Title: ZMO0916 (Heavy metal transport/detoxification protein), Zymomonas mobilis

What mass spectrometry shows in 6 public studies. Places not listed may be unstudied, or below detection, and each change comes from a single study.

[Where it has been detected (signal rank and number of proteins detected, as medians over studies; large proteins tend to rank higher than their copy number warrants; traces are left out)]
  cultured cells [rank 770 of 1500 (6 studies, 610 to 1000)]

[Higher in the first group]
  cellobiose-adapted growth vs glucose growth, in cell pellets of Zymomonas mobilis ZM4 expressing Caulobacter crescentus glycosyl hydrolase GH3: 7.3× (n=3)
  sucrose-adapted growth vs glucose growth, in cell pellets of Zymomonas mobilis ZM4 expressing Caulobacter crescentus glycosyl hydrolase GH3: 2.9× (n=3)
  cellobiose-adapted growth vs glucose growth, in extracellular fraction (culture supernatant) of Zymomonas mobilis ZM4 expressing Caulobacter crescentus glycosyl hydrolase GH3: 5.1× (n=3)
  sucrose-adapted growth vs glucose growth, in extracellular fraction (culture supernatant) of Zymomonas mobilis ZM4 expressing Caulobacter crescentus glycosyl hydrolase GH3: 3.6× (n=3)
  aerobic vs anaerobic growth, rich medium, growth phase, in Zymomonas mobilis ZM4 cells grown in rich medium with glucose: 1.6× (n=3)
  aerobic vs anaerobic growth, rich medium, stationary phase, in Zymomonas mobilis ZM4 cells grown in rich medium with glucose: 2.1× (n=3)
  ammonium-limited shift to N2 fixation (2 h) vs ammonium-replete control at 2 h, in anaerobic minimal-medium cultures of Zymomonas mobilis ZM4 grown on glucose: 1.5× (n=2)
  6 h vs first sample during ammonium-limited shift to N2 fixation, in anaerobic minimal-medium cultures of Zymomonas mobilis ZM4 grown on glucose: 2.8× (n=3)
  0.8 M ethanol vs untreated minimal medium, in Zymomonas mobilis ZM4 cultures grown anaerobically: 1.6× (n=3)
  0.15 M isobutanol vs untreated minimal medium, in Zymomonas mobilis ZM4 cultures grown anaerobically: 1.9× (n=4)